Malate dehydrogenase (MDH2), Cavia porcellus

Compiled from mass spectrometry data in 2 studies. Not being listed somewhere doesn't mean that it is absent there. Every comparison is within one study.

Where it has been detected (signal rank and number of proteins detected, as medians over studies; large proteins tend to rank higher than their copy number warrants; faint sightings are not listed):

• cochlea: #24 of 1300 (1 study)
• retina: #160 of 6600 (1 study)
• choroid: #200 of 6700 (1 study)
• sclera: #280 of 6100 (1 study)